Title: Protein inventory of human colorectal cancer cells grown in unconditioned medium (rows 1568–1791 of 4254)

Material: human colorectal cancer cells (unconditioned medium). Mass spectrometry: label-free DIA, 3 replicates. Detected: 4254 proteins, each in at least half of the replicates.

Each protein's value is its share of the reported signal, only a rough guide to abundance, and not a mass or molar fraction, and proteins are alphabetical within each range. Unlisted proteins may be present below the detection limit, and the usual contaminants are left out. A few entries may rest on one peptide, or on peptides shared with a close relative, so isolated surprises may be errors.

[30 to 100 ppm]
- A0A0Y0BS51 – CUB domain containing protein 1
- ABCF2 – ATP-binding cassette sub-family F member 2 [Q9UG63]
- ACAD9 – Complex I assembly factor ACAD9, mitochondrial [Q9H845]
- ACOT9 – Acyl-coenzyme A thioesterase 9, mitochondrial [Q9Y305]
- ACSL4 – Long-chain-fatty-acid--CoA ligase 4 [O60488]
- ACSL5 – Long-chain-fatty-acid--CoA ligase 5 [Q9ULC5]
- ADPRS – ADP-ribosylhydrolase ARH3 [Q9NX46]
- AFG3L2 – Mitochondrial inner membrane m-AAA protease component AFG3L2 [Q9Y4W6]
- AGK – Acylglycerol kinase, mitochondrial [Q53H12]
- AHCTF1 – Protein ELYS [Q8WYP5]
- AMDHD2 – N-acetylglucosamine-6-phosphate deacetylase [Q9Y303]
- ARGLU1 – Arginine and glutamate-rich protein 1 [Q9NWB6]
- ATAD1 – Outer mitochondrial transmembrane helix translocase [Q8NBU5]
- AVEN – Cell death regulator Aven [Q9NQS1]
- B6EXY4 – Tyrosine-protein kinase receptor
- BAZ1B – Tyrosine-protein kinase BAZ1B [Q9UIG0]
- BMS1 – Ribosome biogenesis protein BMS1 homolog [Q14692]
- BOP1 – Ribosome biogenesis protein BOP1 [Q14137]
- BRD4 – Bromodomain-containing protein 4 [O60885]
- CALD1 – Caldesmon [Q05682]
- CCAR1 – Cell division cycle and apoptosis regulator protein 1 [Q8IX12]
- CDH3 – Cadherin-3 [P22223]
- CDK11B – Cyclin-dependent kinase 11B [P21127]
- CHRAC1 – Chromatin accessibility complex protein 1 [Q9NRG0]
- CIRBP – Cold-inducible RNA-binding protein [Q14011]
- CLUH – Clustered mitochondria protein homolog [A0A494C0R8]
- CMAS – N-acylneuraminate cytidylyltransferase [Q8NFW8]
- CNOT1 – CCR4-NOT transcription complex subunit 1 [A5YKK6]
- CNP – 2',3'-cyclic-nucleotide 3'-phosphodiesterase [P09543]
- CNPY3 – Protein canopy homolog 3 [Q9BT09]
- COPE – Coatomer subunit epsilon [O14579]
- COPS2 – COP9 signalosome complex subunit 2 [P61201]
- COPS5 – COP9 signalosome complex subunit 5 [Q92905]
- CPSF7 – Cleavage and polyadenylation specificity factor subunit 7 [Q8N684]
- CRK – Adapter molecule crk [P46108]
- CSNK2A2 – Casein kinase II subunit alpha' [P19784]
- CTDP1 – RNA polymerase II subunit A C-terminal domain phosphatase [Q9Y5B0]
- CTSA – Lysosomal protective protein [P10619]
- CUL4B – Cullin-4B [Q13620]
- D7PBN3 – Epithelial splicing regulatory protein 1
- DAP3 – Small ribosomal subunit protein mS29 [P51398]
- DCAF7 – DDB1- and CUL4-associated factor 7 [P61962]
- DDX42 – ATP-dependent RNA helicase DDX42 [Q86XP3]
- DDX54 – ATP-dependent RNA helicase DDX54 [Q8TDD1]
- DHPS – Deoxyhypusine synthase [P49366]
- DKFZp686A1195 – Zona occludens protein 1 [Q6MZU1]
- DKFZp761M142 – WD repeat-containing protein 44 [Q8N397]
- DNAJA3 – DnaJ homolog subfamily A member 3, mitochondrial [Q96EY1]
- DNAJB11 – DnaJ homolog subfamily B member 11 [Q9UBS4]
- DNM1L – Dynamin-1-like protein [O00429]
- DNTTIP2 – Deoxynucleotidyltransferase terminal-interacting protein 2 [Q5QJE6]
- DPM3 – Dolichol-phosphate mannosyltransferase subunit 3 [Q9P2X0]
- DYNC1LI2 – Cytoplasmic dynein 1 light intermediate chain 2 [O43237]
- E5KN59 – peptidylprolyl isomerase
- EBP – 3-beta-hydroxysteroid-Delta(8),Delta(7)-isomerase [Q15125]
- EHD1 – EH domain-containing protein 1 [Q9H4M9]
- EIF1B – Eukaryotic translation initiation factor 1b [O60739]
- EIF2AK2 – Interferon-induced, double-stranded RNA-activated protein kinase [P19525]
- EIF4E – Eukaryotic translation initiation factor 4E [Q32Q75]
- EML4 – Echinoderm microtubule-associated protein-like 4 [Q9HC35]
- EPB41L2 – Band 4.1-like protein 2 [O43491]
- FAM120A – Constitutive coactivator of PPAR-gamma-like protein 1 [Q9NZB2]
- FAM98B – Protein FAM98B [Q52LJ0]
- FBXO22 – F-box only protein 22 [Q8NEZ5]
- FIS1 – Mitochondrial fission 1 protein [Q9Y3D6]
- FTSJ3 – pre-rRNA 2'-O-ribose RNA methyltransferase FTSJ3 [Q8IY81]
- GAMT – Guanidinoacetate N-methyltransferase [Q14353]
- GCA – Grancalcin [P28676]
- GDA – Guanine deaminase [Q9Y2T3]
- GEMIN5 – Gem-associated protein 5 [Q8TEQ6]
- GGH – Gamma-glutamyl hydrolase [Q92820]
- GHITM – Growth hormone-inducible transmembrane protein [Q9H3K2]
- GLIPR2 – Golgi-associated plant pathogenesis-related protein 1 [Q9H4G4]
- GM2A – Ganglioside GM2 activator [P17900]
- GNAS – Guanine nucleotide-binding protein G(s) subunit alpha isoforms short [P63092]
- GPRC5A – Retinoic acid-induced protein 3 [Q8NFJ5]
- GTF2F1 – General transcription factor IIF subunit 1 [P35269]
- HGS – Hepatocyte growth factor-regulated tyrosine kinase substrate [O14964]
- HINT2 – Adenosine 5'-monophosphoramidase HINT2 [Q9BX68]
- HMOX2 – Heme oxygenase 2 [P30519]
- HSPA4L – Heat shock 70 kDa protein 4L [O95757]
- IDH2 – Isocitrate dehydrogenase [NADP], mitochondrial [P48735]
- IKBIP – Inhibitor of nuclear factor kappa-B kinase-interacting protein [Q70UQ0]
- IMP4 – U3 small nucleolar ribonucleoprotein protein IMP4 [Q96G21]
- IPO4 – Importin-4 [Q8TEX9]
- ITGA6 – Integrin alpha-6 [P23229]
- KLC2 – Kinesin light chain 2 [Q9H0B6]
- LAMP2 – Lysosome-associated membrane glycoprotein 2 [P13473]
- LAMTOR1 – Ragulator complex protein LAMTOR1 [Q6IAA8]
- LEMD2 – LEM domain-containing protein 2 [Q8NC56]
- LHPP – Phospholysine phosphohistidine inorganic pyrophosphate phosphatase [Q9H008]
- LIG3 – DNA ligase 3 [P49916]
- LRBA – LPS responsive beige-like anchor protein [A0A494BZW2]
- LSM14A – Protein LSM14 homolog A [Q8ND56]
- LSM4 – U6 snRNA-associated Sm-like protein LSm4 [Q9Y4Z0]
- LSS – Lanosterol synthase [P48449]
- LYPLAL1 – Lysophospholipase-like protein 1 [Q5VWZ2]
- MACROD1 – ADP-ribose glycohydrolase MACROD1 [Q9BQ69]
- MAGOHB – Protein mago nashi homolog 2 [Q96A72]
- MAPT – Microtubule-associated protein tau [P10636]
- MCTS1 – Malignant T-cell-amplified sequence 1 [Q9ULC4]
- MDC1 – Mediator of DNA damage checkpoint protein 1 [Q14676]
- MESD – LRP chaperone MESD [Q14696]
- METAP2 – Methionine aminopeptidase 2 [P50579]
- MPST – 3-mercaptopyruvate sulfurtransferase [P25325]
- MRPL27 – Large ribosomal subunit protein bL27m [Q9P0M9]
- MRPL50 – Large ribosomal subunit protein mL50 [Q8N5N7]
- MRPS15 – Small ribosomal subunit protein uS15m [P82914]
- MRPS2 – Small ribosomal subunit protein uS2m [Q9Y399]
- MRPS22 – Small ribosomal subunit protein mS22 [P82650]
- MRPS23 – Small ribosomal subunit protein mS23 [Q9Y3D9]
- MRPS27 – Small ribosomal subunit protein mS27 [Q92552]
- MRPS28 – Small ribosomal subunit protein bS1m [Q9Y2Q9]
- MRPS31 – Small ribosomal subunit protein mS31 [Q92665]
- MRPS5 – Small ribosomal subunit protein uS5m [P82675]
- MSH2 – DNA mismatch repair protein Msh2 [P43246]
- MSH6 – DNA mismatch repair protein Msh6 [P52701]
- MTA1 – Metastasis-associated protein MTA1 [Q13330]
- MTREX – Exosome RNA helicase MTR4 [P42285]
- MVB12A – Multivesicular body subunit 12A [Q96EY5]
- MYDGF – Myeloid-derived growth factor [Q969H8]
- MYO18A – Unconventional myosin-XVIIIa [Q92614]
- MYO1B – Unconventional myosin-Ib [O43795]
- NAA35 – N-alpha-acetyltransferase 35, NatC auxiliary subunit [Q5VZE5]
- NDRG3 – Protein NDRG3 [Q9UGV2]
- NDUFA10 – NADH dehydrogenase [ubiquinone] 1 alpha subcomplex subunit 10, mitochondrial [O95299]
- NDUFB4 – NADH dehydrogenase [ubiquinone] 1 beta subcomplex subunit 4 [O95168]
- NDUFS4 – NADH dehydrogenase [ubiquinone] iron-sulfur protein 4, mitochondrial [O43181]
- NDUFS6 – NADH dehydrogenase [ubiquinone] iron-sulfur protein 6, mitochondrial [O75380]
- NEK9 – Serine/threonine-protein kinase Nek9 [Q8TD19]
- NIFK – MKI67 FHA domain-interacting nucleolar phosphoprotein [Q9BYG3]
- NIP7 – 60S ribosome subunit biogenesis protein NIP7 homolog [Q9Y221]
- NOC2L – Nucleolar complex protein 2 homolog [Q9Y3T9]
- NOM1 – Nucleolar MIF4G domain-containing protein 1 [Q5C9Z4]
- NOSIP – Nitric oxide synthase-interacting protein [Q9Y314]
- NRD1 – Nardilysin [Q96L67]
- NSUN2 – RNA cytosine C(5)-methyltransferase NSUN2 [Q08J23]
- NUDCD2 – NudC domain-containing protein 2 [Q8WVJ2]
- NUP133 – Nuclear pore complex protein Nup133 [Q8WUM0]
- NXF1 – Nuclear RNA export factor 1 [Q9UBU9]
- OGFR – Opioid growth factor receptor [Q9NZT2]
- OSBPL8 – Oxysterol-binding protein-related protein 8 [Q9BZF1]
- OSTC – Oligosaccharyltransferase complex subunit OSTC [Q9NRP0]
- PAAF1 – Proteasomal ATPase-associated factor 1 [Q9BRP4]
- PALLD – Palladin [Q8WX93]
- PBDC1 – Protein PBDC1 [Q9BVG4]
- PCYT1A – Choline-phosphate cytidylyltransferase A [P49585]
- PCYT2 – Ethanolamine-phosphate cytidylyltransferase [Q99447]
- PDCD11 – Protein RRP5 homolog [Q14690]
- PDIA5 – Protein disulfide-isomerase A5 [Q14554]
- PDLIM7 – PDZ and LIM domain protein 7 [Q9NR12]
- PDP1 – [Pyruvate dehydrogenase [acetyl-transferring]]-phosphatase 1, mitochondrial [Q9P0J1]
- PDXP – Chronophin [Q96GD0]
- PEX14 – Peroxisomal membrane protein PEX14 [O75381]
- PGM2 – Phosphopentomutase [Q96G03]
- PHF5A – PHD finger-like domain-containing protein 5A [Q7RTV0]
- PLD3 – 5'-3' exonuclease PLD3 [Q8IV08]
- PLPP2 – Phospholipid phosphatase 2 [O43688]
- PODXL – Podocalyxin [O00592]
- POLE3 – DNA polymerase epsilon subunit 3 [Q9NRF9]
- PPIL1 – Peptidyl-prolyl cis-trans isomerase-like 1 [Q9Y3C6]
- PPL – Periplakin [O60437]
- PPP1R14B – Protein phosphatase 1 regulatory subunit 14B [Q96C90]
- PPP2CA – Serine/threonine-protein phosphatase [Q6I9T8]
- PPP2R5D – Serine/threonine-protein phosphatase 2A 56 kDa regulatory subunit delta isoform [Q14738]
- PPP5C – Serine/threonine-protein phosphatase 5 [P53041]
- PPT1 – Palmitoyl-protein thioesterase 1 [P50897]
- PRKAR2A – cAMP-dependent protein kinase type II-alpha regulatory subunit [P13861]
- PRKCD – Protein kinase C delta type [Q05655]
- PRKRA – Interferon-inducible double-stranded RNA-dependent protein kinase activator A [O75569]
- PRPF3 – U4/U6 small nuclear ribonucleoprotein Prp3 [O43395]
- PSMD14 – 26S proteasome non-ATPase regulatory subunit 14 [O00487]
- PSMG1 – Proteasome assembly chaperone 1 [O95456]
- PTGES – Prostaglandin E synthase [O14684]
- Q59ES3 – Amino acid transporter
- RAB13 – Ras-related protein Rab-13 [P51153]
- RBM28 – RNA-binding protein 28 [Q9NW13]
- RCL1 – RNA 3'-terminal phosphate cyclase-like protein [Q9Y2P8]
- RECQL – ATP-dependent DNA helicase Q1 [P46063]
- RHOF – Rho-related GTP-binding protein RhoF [Q9HBH0]
- RIDA – 2-iminobutanoate/2-iminopropanoate deaminase [P52758]
- RPRD1B – Regulation of nuclear pre-mRNA domain-containing protein 1B [Q9NQG5]
- RPS27L – Ribosomal protein eS27-like [Q71UM5]
- RRAS – Ras-related protein R-Ras [P10301]
- RSU1 – Ras suppressor protein 1 [Q15404]
- SAR1A – Small COPII coat GTPase SAR1A [Q9NR31]
- SART3 – Spliceosome associated factor 3, U4/U6 recycling protein [Q15020]
- SBDS – Ribosome maturation protein SBDS [Q9Y3A5]
- SCFD1 – Sec1 family domain-containing protein 1 [Q8WVM8]
- SCRN1 – Secernin-1 [Q12765]
- SDCBP – Syntenin-1 [O00560]
- SDSL – Serine dehydratase-like [Q96GA7]
- SMC4 – Structural maintenance of chromosomes protein 4 [Q9NTJ3]
- SNW1 – SNW domain-containing protein 1 [Q13573]
- SNX12 – Sorting nexin-12 [Q9UMY4]
- SNX6 – Sorting nexin-6 [Q9UNH7]
- SON – Protein SON [P18583]
- SRXN1 – Sulfiredoxin-1 [Q9BYN0]
- STAT1 – Signal transducer and activator of transcription 1-alpha/beta [P42224]
- STAT3 – Signal transducer and activator of transcription 3 [P40763]
- STK26 – Serine/threonine-protein kinase 26 [Q9P289]
- STX12 – Syntaxin-12 [Q86Y82]
- STXBP1 – Syntaxin-binding protein 1 [P61764]
- TBL2 – Transducin beta-like protein 2 [Q9Y4P3]
- TBL3 – Transducin beta-like protein 3 [Q12788]
- TCF25 – Ribosome quality control complex subunit TCF25 [Q9BQ70]
- TFRC – Transferrin receptor protein 1 [P02786]
- TM9SF3 – Transmembrane 9 superfamily member 3 [Q9HD45]
- TOMM70 – Mitochondrial import receptor subunit TOM70 [O94826]
- TP53BP1 – TP53-binding protein 1 [Q12888]
- TPM2 – Tropomyosin beta chain [Q5TCU3]
- TPP2 – Tripeptidyl-peptidase 2 [P29144]
- TRIM25 – E3 ubiquitin/ISG15 ligase TRIM25 [Q14258]
- TRIR – Telomerase RNA component interacting RNase [Q9BQ61]
- TUBB2A – Tubulin beta-2A chain [Q13885]
- UBE2H – Ubiquitin-conjugating enzyme E2 H [P62256]
- UBL5 – Ubiquitin-like protein 5 [Q9BZL1]
- UBTF – Nucleolar transcription factor 1 [P17480]
- UBXN7 – UBX domain-containing protein 7 [O94888]
- VBP1 – Prefoldin subunit 3 [P61758]
- VPS4A – Vacuolar protein sorting-associated protein 4A [Q9UN37]
- YAP1 – Transcriptional coactivator YAP1 [P46937]
- ZC3H4 – Zinc finger CCCH domain-containing protein 4 [Q9UPT8]
- ZNF622 – Cytoplasmic 60S subunit biogenesis factor ZNF622 [Q969S3]